## DNA-directed DNA polymerase eta (polh), Xenopus laevis [Q6DCL9]

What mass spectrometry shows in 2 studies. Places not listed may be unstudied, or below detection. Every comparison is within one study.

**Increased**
  sperm chromatin re-isolated from Xenopus laevis egg extract | UV-C irradiated DNA vs untreated DNA | quantified only in UV-C (n=4)
  chromatin-bound proteins from sperm chromatin incubated in Xenopus laevis egg extract | UV-C (2000 J/m2) treated vs untreated sperm chromatin, both in mock-depleted extract | quantified only in UV mock (n=4)
  chromatin-bound proteins from sperm chromatin incubated in Xenopus laevis egg extract | Polk depletion vs mock depletion, on UV-C treated sperm chromatin | 6-fold (n=4)
  chromatin-bound proteins from sperm chromatin incubated in Xenopus laevis egg extract | Rev1 depletion vs mock depletion, on UV-C treated sperm chromatin | 2.5-fold (n=4)